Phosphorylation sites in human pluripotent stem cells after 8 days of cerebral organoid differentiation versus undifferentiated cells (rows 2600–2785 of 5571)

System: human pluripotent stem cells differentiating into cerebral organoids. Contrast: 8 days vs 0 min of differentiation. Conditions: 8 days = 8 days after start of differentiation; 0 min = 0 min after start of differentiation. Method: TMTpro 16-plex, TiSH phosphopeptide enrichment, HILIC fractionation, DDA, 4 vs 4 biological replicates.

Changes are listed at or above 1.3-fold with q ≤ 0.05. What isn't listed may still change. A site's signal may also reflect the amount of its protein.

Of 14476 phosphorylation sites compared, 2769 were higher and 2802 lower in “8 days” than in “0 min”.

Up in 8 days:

| gene name | site | protein id | protein | factor | consistent replicates |
| --- | --- | --- | --- | --- | --- |
| NUSAP1 | S276 | Q9BXS6 | Nucleolar and spindle-associated protein 1 | 1.8x | 2/2 |
| SBF1 | S1142 | O95248 | Myotubularin-related protein 5 | 1.8x | 3/3 |
| EPC2 | S754 | Q52LR7 | Enhancer of polycomb homolog 2 | 1.8x | 3/3 |
| FOXK1 | S445 | P85037 | Forkhead box protein K1 | 1.8x | 4/4 |
| HECW2 | S1175 | Q9P2P5 | E3 ubiquitin-protein ligase HECW2 | 1.8x | 3/3 |
| BBX | S844 | Q8WY36 | HMG box transcription factor BBX | 1.8x | 4/4 |
| SPIRE1 | S387 | Q08AE8 | Protein spire homolog 1 | 1.8x | 4/4 |
| ZBTB14 | T235 | O43829 | Zinc finger and BTB domain-containing protein 14 | 1.8x | 3/3 |
| RSF1 | S227 | Q96T23 | Remodeling and spacing factor 1 | 1.8x | 4/4 |
| RBM33 | S1045 | Q96EV2 | RNA-binding protein 33 | 1.8x | 2/2 |
| ARHGAP17 | S484 | Q68EM7 | Rho GTPase-activating protein 17 | 1.8x | 2/2 |
| TP53BP1 | S1002 | Q12888 | TP53-binding protein 1 | 1.8x | 4/4 |
| BCLAF1 | S345 | Q9NYF8 | Bcl-2-associated transcription factor 1 | 1.8x | 4/4 |
| CRACD | S1017 | Q6ZU35 | Capping protein-inhibiting regulator of actin dynamics | 1.8x | 4/4 |
| ENAH | S537 | Q8N8S7 | Protein enabled homolog | 1.8x | 4/4 |
| SH3PXD2B | S499 | A1X283 | SH3 and PX domain-containing protein 2B | 1.8x | 2/2 |
| ABI2 | Y213 | Q9NYB9 | Abl interactor 2 | 1.8x | 3/3 |
| PDE7A | S84 | Q13946 | High affinity 3',5'-cyclic-AMP phosphodiesterase 7A | 1.8x | 2/2 |
| RPRD1B | S166 | Q9NQG5 | Regulation of nuclear pre-mRNA domain-containing protein 1B | 1.8x | 3/3 |
| ZNF148 | S412 | Q9UQR1 | Zinc finger protein 148 | 1.8x | 2/2 |
| DOCK7 | S888 | Q96N67 | Dedicator of cytokinesis protein 7 | 1.8x | 3/3 |
| NEDD4L | T302 | Q96PU5 | E3 ubiquitin-protein ligase NEDD4-like | 1.8x | 3/3 |
| MICAL1 | S960 | Q8TDZ2 | [F-actin]-monooxygenase MICAL1 | 1.8x | 3/3 |
| MAP1B | S1666 | P46821 | Microtubule-associated protein 1B | 1.8x | 2/2 |
| PPP1R7 | S27 | Q15435 | Protein phosphatase 1 regulatory subunit 7 | 1.8x | 4/4 |
| MAP1B | T1066 | P46821 | Microtubule-associated protein 1B | 1.8x | 4/4 |
| MAP1B | S1797 | P46821 | Microtubule-associated protein 1B | 1.8x | 4/4 |
| PPP1R18 | S125 | Q6NYC8 | Phostensin | 1.8x | 2/2 |
| APC | S1038 | P25054 | Adenomatous polyposis coli protein | 1.8x | 4/4 |
| GAP43 | S142 | P17677 | Neuromodulin | 1.8x | 3/3 |
| ZNF219 | T257 | Q9P2Y4 | Zinc finger protein 219 | 1.8x | 4/4 |
| MACROH2A1 | T178 | O75367 | Core histone macro-H2A.1 | 1.8x | 2/2 |
| CENPV | S45 | Q7Z7K6 | Centromere protein V | 1.8x | 4/4 |
| DNM1 | S774 | Q05193 | Dynamin-1 | 1.8x | 4/4 |
| ITPR3 | S934 | Q14573 | Inositol 1,4,5-trisphosphate-gated calcium channel ITPR3 | 1.8x | 3/3 |
| SUGP2 | S573 | Q8IX01 | SURP and G-patch domain-containing protein 2 | 1.8x | 3/3 |
| MAP1S | S871 | Q66K74 | Microtubule-associated protein 1S | 1.8x | 4/4 |
| YAP1 | T110 | P46937 | Transcriptional coactivator YAP1 | 1.8x | 4/4 |
| DCP1A | S525 | Q9NPI6 | mRNA-decapping enzyme 1A | 1.8x | 4/4 |
| TNS3 | S941 | Q68CZ2 | Tensin-3 | 1.8x | 4/4 |
| AMOTL2 | S540 | Q9Y2J4 | Angiomotin-like protein 2 | 1.8x | 3/3 |
| TBC1D10B | S687 | Q4KMP7 | TBC1 domain family member 10B | 1.8x | 4/4 |
| CARS1 | S307 | P49589 | Cysteine--tRNA ligase, cytoplasmic | 1.8x | 4/4 |
| ARHGAP33 | S570 | O14559 | Rho GTPase-activating protein 33 | 1.7x | 3/3 |
| KMT2D | S1834 | O14686 | Histone-lysine N-methyltransferase 2D | 1.7x | 4/4 |
| CASKIN1 | S1257 | Q8WXD9 | Caskin-1 | 1.7x | 3/3 |
| AMOTL2 | S537 | Q9Y2J4 | Angiomotin-like protein 2 | 1.7x | 2/2 |
| GSTCD | S77 | Q8NEC7 | Glutathione S-transferase C-terminal domain-containing protein | 1.7x | 3/3 |
| ZNF462 | S2172 | Q96JM2 | Zinc finger protein 462 | 1.7x | 4/4 |
| ARVCF | S335 | O00192 | Armadillo repeat protein deleted in velo-cardio-facial syndrome | 1.7x | 3/3 |
| RAI14 | S293 | Q9P0K7 | Ankycorbin | 1.7x | 3/3 |
| YAP1 | S109 | P46937 | Transcriptional coactivator YAP1 | 1.7x | 4/4 |
| ZC3H18 | S118 | Q86VM9 | Zinc finger CCCH domain-containing protein 18 | 1.7x | 4/4 |
| NDRG2 | S332 | Q9UN36 | Protein NDRG2 | 1.7x | 4/4 |
| APC | T1438 | P25054 | Adenomatous polyposis coli protein | 1.7x | 4/4 |
| EIF4ENIF1 | S670 | Q9NRA8 | Eukaryotic translation initiation factor 4E transporter | 1.7x | 4/4 |
| TP53BP1 | S523 | Q12888 | TP53-binding protein 1 | 1.7x | 3/3 |
| GREB1 | S1160 | Q4ZG55 | Protein GREB1 | 1.7x | 4/4 |
| CAP2 | S257 | P40123 | Adenylyl cyclase-associated protein 2 | 1.7x | 4/4 |
| ACIN1 | S206 | Q9UKV3 | Apoptotic chromatin condensation inducer in the nucleus | 1.7x | 2/2 |
| RGS12 | S671 | O14924 | Regulator of G-protein signaling 12 | 1.7x | 2/2 |
| HNRNPUL2 | S168 | Q1KMD3 | Heterogeneous nuclear ribonucleoprotein U-like protein 2 | 1.7x | 3/3 |
| CEP170 | S1165 | Q5SW79 | Centrosomal protein of 170 kDa | 1.7x | 4/4 |
| MYH10 | S995 | P35580 | Myosin-10 | 1.7x | 2/2 |
| NAV1 | S760 | Q8NEY1 | Neuron navigator 1 | 1.7x | 4/4 |
| HMGN3 | S78 | Q15651 | High mobility group nucleosome-binding domain-containing protein 3 | 1.7x | 4/4 |
| AGAP3 | T324 | Q96P47 | Arf-GAP with GTPase, ANK repeat and PH domain-containing protein 3 | 1.7x | 4/4 |
| SIPA1 | S55 | Q96FS4 | Signal-induced proliferation-associated protein 1 | 1.7x | 4/4 |
| OTUD7A | T822 | Q8TE49 | OTU domain-containing protein 7A | 1.7x | 3/3 |
| GMIP | S437 | Q9P107 | GEM-interacting protein | 1.7x | 2/2 |
| LINC02912 | S130 | Q8N9X5 | Putative protein encoded by LINC02912 | 1.7x | 3/3 |
| DNAJC5 | S12 | Q9H3Z4 | DnaJ homolog subfamily C member 5 | 1.7x | 2/2 |
| TMCC1 | S382 | O94876 | Transmembrane and coiled-coil domains protein 1 | 1.7x | 4/4 |
| C1orf198 | S175 | Q9H425 | Uncharacterized protein C1orf198 | 1.7x | 4/4 |
| DUSP16 | S612 | Q9BY84 | Dual specificity protein phosphatase 16 | 1.7x | 4/4 |
| NCOR1 | S2136 | O75376 | Nuclear receptor corepressor 1 | 1.7x | 3/3 |
| SMARCC2 | S841 | Q8TAQ2 | SWI/SNF complex subunit SMARCC2 | 1.7x | 3/3 |
| KLC1 | S521 | Q07866 | Kinesin light chain 1 | 1.7x | 4/4 |
| MAP1B | S1438 | P46821 | Microtubule-associated protein 1B | 1.7x | 4/4 |
| CROCC | S2009 | Q5TZA2 | Rootletin | 1.7x | 3/3 |
| SHROOM3 | Y1504 | Q8TF72 | Protein Shroom3 | 1.7x | 2/2 |
| XPR1 | S668 | Q9UBH6 | Solute carrier family 53 member 1 | 1.7x | 4/4 |
| H1-4 | S36 | P10412 | Histone H1.4 | 1.7x | 4/4 |
| FRMD5 | T466 | Q7Z6J6 | FERM domain-containing protein 5 | 1.7x | 3/3 |
| CCND2 | S271 | P30279 | G1/S-specific cyclin-D2 | 1.7x | 4/4 |
| CASKIN1 | S787 | Q8WXD9 | Caskin-1 | 1.7x | 4/4 |
| PKN2 | S110 | Q16513 | Serine/threonine-protein kinase N2 | 1.7x | 3/3 |
| ACLY | S455 | P53396 | ATP-citrate synthase | 1.7x | 4/4 |
| PALLD | S641 | Q8WX93 | Palladin | 1.7x | 4/4 |
| TCEAL3 | S30 | Q969E4 | Transcription elongation factor A protein-like 3 | 1.7x | 4/4 |
| PRKD3 | S735 | O94806 | Serine/threonine-protein kinase D3 | 1.7x | 3/3 |
| HNRNPR | S23 | O43390 | Heterogeneous nuclear ribonucleoprotein R | 1.7x | 3/3 |
| TLE5 | S196 | Q08117 | TLE family member 5 | 1.7x | 4/4 |

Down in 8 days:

| gene | site | accession | protein | factor | consistent replicates |
| --- | --- | --- | --- | --- | --- |
| RASIP1 | S800 | Q5U651 | Ras-interacting protein 1 | 1.7x | 2/2 |
| DOT1L | T355 | Q8TEK3 | Histone-lysine N-methyltransferase, H3 lysine-79 specific | 1.7x | 4/4 |
| TJP1 | T354 | Q07157 | Tight junction protein ZO-1 | 1.7x | 4/4 |
| EIF4A3 | S12 | P38919 | Eukaryotic initiation factor 4A-III | 1.7x | 4/4 |
| RIF1 | T1161 | Q5UIP0 | Telomere-associated protein RIF1 | 1.7x | 3/3 |
| TOP2A | S1354 | P11388 | DNA topoisomerase 2-alpha | 1.7x | 4/4 |
| DTL | S679 | Q9NZJ0 | Denticleless protein homolog | 1.7x | 4/4 |
| KIF1A | S1528 | Q12756 | Kinesin-like protein KIF1A | 1.7x | 3/3 |
| PRR12 | S386 | Q9ULL5 | Proline-rich protein 12 | 1.7x | 4/4 |
| CIT | S582 | O14578 | Citron Rho-interacting kinase | 1.7x | 4/4 |
| RPS6 | T241 | P62753 | Small ribosomal subunit protein eS6 | 1.7x | 2/2 |
| FNBP1L | T298 | Q5T0N5 | Formin-binding protein 1-like | 1.7x | 4/4 |
| NUMA1 | T2055 | Q14980 | Nuclear mitotic apparatus protein 1 | 1.7x | 4/4 |
| ZNF106 | T640 | Q9H2Y7 | Zinc finger protein 106 | 1.7x | 2/2 |
| FAM124A | S432 | Q86V42 | Protein FAM124A | 1.7x | 2/2 |
| BCLAF1 | T840 | Q9NYF8 | Bcl-2-associated transcription factor 1 | 1.7x | 4/4 |
| CHAMP1 | S386 | Q96JM3 | Chromosome alignment-maintaining phosphoprotein 1 | 1.7x | 4/4 |
| LIG1 | S163 | P18858 | DNA ligase 1 | 1.7x | 3/3 |
| SH2D3A | S180 | Q9BRG2 | SH2 domain-containing protein 3A | 1.7x | 4/4 |
| NCOR2 | S1025 | Q9Y618 | Nuclear receptor corepressor 2 | 1.7x | 4/4 |
| ANK2 | S2250 | Q01484 | Ankyrin-2 | 1.7x | 3/3 |
| MAP7 | S181 | Q14244 | Ensconsin | 1.7x | 3/3 |
| GOLM1 | T255 | Q8NBJ4 | Golgi membrane protein 1 | 1.7x | 3/3 |
| MCM4 | S131 | P33991 | DNA replication licensing factor MCM4 | 1.7x | 4/4 |
| BEND3 | S348 | Q5T5X7 | BEN domain-containing protein 3 | 1.7x | 3/3 |
| GPATCH8 | T1115 | Q9UKJ3 | G patch domain-containing protein 8 | 1.7x | 2/2 |
| SLC5A6 | S608 | Q9Y289 | Sodium-dependent multivitamin transporter | 1.7x | 3/3 |
| MAP4K4 | S717 | O95819 | Mitogen-activated protein kinase kinase kinase kinase 4 | 1.7x | 4/4 |
| ANKLE2 | T751 | Q86XL3 | Ankyrin repeat and LEM domain-containing protein 2 | 1.7x | 2/2 |
| UIMC1 | S101 | Q96RL1 | BRCA1-A complex subunit RAP80 | 1.7x | 4/4 |
| VCPIP1 | T761 | Q96JH7 | Deubiquitinating protein VCPIP1 | 1.7x | 3/3 |
| UBAP2L | S416 | Q14157 | Ubiquitin-associated protein 2-like | 1.7x | 4/4 |
| DPF2 | S200 | Q92785 | Zinc finger protein ubi-d4 | 1.7x | 3/3 |
| TRIOBP | S1176 | Q9H2D6 | TRIO and F-actin-binding protein | 1.6x | 3/3 |
| CGN | S258 | Q9P2M7 | Cingulin | 1.6x | 4/4 |
| SPEG | S435 | Q15772 | Striated muscle preferentially expressed protein kinase | 1.6x | 3/3 |
| OFD1 | S686 | O75665 | Centriole and centriolar satellite protein OFD1 | 1.6x | 4/4 |
| FBXW11 | S65 | Q9UKB1 | F-box/WD repeat-containing protein 11 | 1.6x | 4/4 |
| MORC2 | T733 | Q9Y6X9 | ATPase MORC2 | 1.6x | 4/4 |
| BAIAP2L1 | S331 | Q9UHR4 | BAR/IMD domain-containing adapter protein 2-like 1 | 1.6x | 4/4 |
| NCBP2 | S130 | P52298 | Nuclear cap-binding protein subunit 2 | 1.6x | 3/3 |
| MMP15 | S589 | P51511 | Matrix metalloproteinase-15 | 1.6x | 2/2 |
| CERS2 | S341 | Q96G23 | Ceramide synthase 2 | 1.6x | 4/4 |
| USP1 | S313 | O94782 | Ubiquitin carboxyl-terminal hydrolase 1 | 1.6x | 4/4 |
| GAL | S116 | P22466 | Galanin peptides | 1.6x | 3/3 |
| TGIF1 | S95 | Q15583 | Homeobox protein TGIF1 | 1.6x | 3/3 |
| PKP3 | S180 | Q9Y446 | Plakophilin-3 | 1.6x | 3/3 |
| DNMT1 | S714 | P26358 | DNA (cytosine-5)-methyltransferase 1 | 1.6x | 4/4 |
| MAP4 | T571 | P27816 | Microtubule-associated protein | 1.6x | 4/4 |
| PHC1 | S645 | P78364 | Polyhomeotic-like protein 1 | 1.6x | 4/4 |
| KMT2B | T713 | Q9UMN6 | Histone-lysine N-methyltransferase 2B | 1.6x | 4/4 |
| KDM2B | S778 | Q8NHM5 | Lysine-specific demethylase 2B | 1.6x | 4/4 |
| ZNF217 | S407 | O75362 | Zinc finger protein 217 | 1.6x | 4/4 |
| SETX | S1621 | Q7Z333 | Probable helicase senataxin | 1.6x | 2/2 |
| SRRM2 | T2092 | Q9UQ35 | Serine/arginine repetitive matrix protein 2 | 1.6x | 4/4 |
| FLNB | S983 | O75369 | Filamin-B | 1.6x | 4/4 |
| ING5 | T152 | Q8WYH8 | Inhibitor of growth protein 5 | 1.6x | 4/4 |
| PARN | S163 | O95453 | Poly(A)-specific ribonuclease PARN | 1.6x | 4/4 |
| ARFGEF1 | S52 | Q9Y6D6 | Brefeldin A-inhibited guanine nucleotide-exchange protein 1 | 1.6x | 4/4 |
| SORBS2 | S259 | O94875 | Sorbin and SH3 domain-containing protein 2 | 1.6x | 4/4 |
| GCC2 | S1483 | Q8IWJ2 | GRIP and coiled-coil domain-containing protein 2 | 1.6x | 3/3 |
| RANBP2 | S2276 | P49792 | E3 SUMO-protein ligase RanBP2 | 1.6x | 4/4 |
| SRRM2 | S2032 | Q9UQ35 | Serine/arginine repetitive matrix protein 2 | 1.6x | 3/3 |
| CTDP1 | S904 | Q9Y5B0 | RNA polymerase II subunit A C-terminal domain phosphatase | 1.6x | 2/2 |
| IRF2BPL | S69 | Q9H1B7 | Probable E3 ubiquitin-protein ligase IRF2BPL | 1.6x | 2/2 |
| ANLN | S182 | Q9NQW6 | Anillin | 1.6x | 4/4 |
| TIMELESS | S1121 | Q9UNS1 | Protein timeless homolog | 1.6x | 4/4 |
| SRFBP1 | S205 | Q8NEF9 | Serum response factor-binding protein 1 | 1.6x | 4/4 |
| GTF3C1 | S513 | Q12789 | General transcription factor 3C polypeptide 1 | 1.6x | 4/4 |
| C18orf21 | S152 | Q32NC0 | UPF0711 protein C18orf21 | 1.6x | 3/3 |
| LLGL2 | S961 | Q6P1M3 | Lethal(2) giant larvae protein homolog 2 | 1.6x | 2/2 |
| SLTM | T69 | Q9NWH9 | SAFB-like transcription modulator | 1.6x | 3/3 |
| CDR2 | S311 | Q01850 | Cerebellar degeneration-related protein 2 | 1.6x | 3/3 |
| USP36 | S464 | Q9P275 | Ubiquitin carboxyl-terminal hydrolase 36 | 1.6x | 3/3 |
| TRA2A | S14 | Q13595 | Transformer-2 protein homolog alpha | 1.6x | 3/3 |
| RSF1 | S397 | Q96T23 | Remodeling and spacing factor 1 | 1.6x | 4/4 |
| MCM3 | S672 | P25205 | DNA replication licensing factor MCM3 | 1.6x | 4/4 |
| NAP1L4 | S5 | Q99733 | Nucleosome assembly protein 1-like 4 | 1.6x | 3/3 |
| EPS8L1 | S182 | Q8TE68 | Epidermal growth factor receptor kinase substrate 8-like protein 1 | 1.6x | 4/4 |
| TCOF1 | S381 | Q13428 | Treacle protein | 1.6x | 4/4 |
| BRD7 | S289 | Q9NPI1 | Bromodomain-containing protein 7 | 1.6x | 4/4 |
| DTL | S478 | Q9NZJ0 | Denticleless protein homolog | 1.6x | 4/4 |
| TJP1 | T589 | Q07157 | Tight junction protein ZO-1 | 1.6x | 4/4 |
| PDS5B | T1367 | Q9NTI5 | Sister chromatid cohesion protein PDS5 homolog B | 1.6x | 2/2 |
| SURF6 | T229 | O75683 | Surfeit locus protein 6 | 1.6x | 4/4 |
| AKAP12 | S286 | Q02952 | A-kinase anchor protein 12 | 1.6x | 4/4 |
| SPTBN1 | T2320 | Q01082 | Spectrin beta chain, non-erythrocytic 1 | 1.6x | 4/4 |
| AKAP12 | S514 | Q02952 | A-kinase anchor protein 12 | 1.6x | 4/4 |
| MAGI1 | T1365 | Q96QZ7 | Membrane-associated guanylate kinase, WW and PDZ domain-containing protein 1 | 1.6x | 4/4 |
| ZNF195 | S394 | O14628 | Zinc finger protein 195 | 1.6x | 3/3 |
| HMGA1 | S36 | P17096 | High mobility group protein HMG-I/HMG-Y | 1.6x | 4/4 |
| JARID2 | S98 | Q92833 | Protein Jumonji | 1.6x | 2/2 |
| RRP1B | S245 | Q14684 | Ribosomal RNA processing protein 1 homolog B | 1.6x | 4/4 |